== Proximity labelling of a CMGC-family kinase (Tb927.10.10870) in Trypanosoma brucei procyclic cells ==

A CMGC-family protein kinase had emerged as a neighbour of the trypanosome decapping enzyme ALPH1. To test this from the other side, the kinase was fused to TurboID at its own gene locus in procyclic T. brucei. Biotinylated proteins were captured with streptavidin and compared with parental cells lacking the ligase.

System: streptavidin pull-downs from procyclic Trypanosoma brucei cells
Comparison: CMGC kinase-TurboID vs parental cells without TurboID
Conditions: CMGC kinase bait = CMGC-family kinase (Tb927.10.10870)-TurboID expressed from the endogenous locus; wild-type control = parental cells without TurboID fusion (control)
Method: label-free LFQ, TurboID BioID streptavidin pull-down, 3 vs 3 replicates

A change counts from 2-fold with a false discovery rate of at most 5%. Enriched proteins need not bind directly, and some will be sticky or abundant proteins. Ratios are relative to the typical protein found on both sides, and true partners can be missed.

Of 34 proteins tested, 30 were enriched.

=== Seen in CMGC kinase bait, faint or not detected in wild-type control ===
Tb927.7.3980 (tc40 antigen-like): 3/3 replicates; Tb927.11.3490 (hypothetical protein, conserved): 3/3 replicates; Tb927.9.12070 (hypothetical protein, conserved): 3/3 replicates; Tb927.7.4900 (5-3 exoribonuclease A): 3/3 replicates; Tb927.10.10280 (Microtubule-associated repetitive protein 2): 3/3 replicates; Tb927.10.10870 (CMGC family protein kinase, putative): 3/3 replicates; Tb927.6.640 (ApaH-like phosphatase ALPH1): 3/3 replicates; Tb927.7.6770 (Acyl CoA binding protein, putative): 3/3 replicates; Tb927.9.11050 (4E-interacting protein, putative): 3/3 replicates; Tb927.11.11330 (heat shock protein 70): 3/3 replicates; Tb927.6.5010 (hypothetical protein, conserved): 3/3 replicates; Tb927.4.3890 (ATP-dependent RNA helicase, putative): 3/3 replicates; Tb927.10.4570 (elongation factor 2): 3/3 replicates; Tb927.4.2740 (p25-alpha, putative): 3/3 replicates; Tb927.11.550 (Suppressor of clathrin deficiency 6, putative): 3/3 replicates.
Tb10.v4.0033 (pumillo RNA binding protein PUF1): 3/3 replicates; Tb927.10.1510 (CCR4-NOT transcription complex subunit 1): 3/3 replicates; Tb927.3.1240 (Serine/threonine-protein phosphatase 2A, putative): 3/3 replicates; Tb927.1.2390 (beta tubulin): 3/3 replicates; Tb927.3.5050 (60S ribosomal protein L4): 3/3 replicates; Tb927.10.190 (40S ribosomal protein S6, putative): 3/3 replicates; Tb11.02.5400b (cystathionine beta-synthase, putative): 3/3 replicates; Tb927.9.5730 (nucleosome assembly protein-like protein): 3/3 replicates; Tb927.9.6560 (NAK family pseudokinase, putative): 3/3 replicates; Tb927.8.2820 (hypothetical protein, conserved): 3/3 replicates; Tb927.9.8420 (QM-like protein): 3/3 replicates; Tb927.9.13610 (helicase, putative): 3/3 replicates; Tb927.11.12820 (ribonucleoside-diphosphate reductase small chain): 3/3 replicates; Tb927.10.2770 (eukaryotic translation initiation factor 5, putative): 3/3 replicates; Tb927.5.4260 (histone H4, putative): 3/3 replicates.

The proteins detected only with the kinase bait include ALPH1, the exoribonuclease XRNA, Tb927.11.3490, Tb927.9.12070 and the Tc40 antigen-like protein. Together with the kinase itself, these are the proteins proposed as the core decapping complex. A 4E-interacting protein and an ATP-dependent RNA helicase are also present, as is microtubule-associated repetitive protein 2.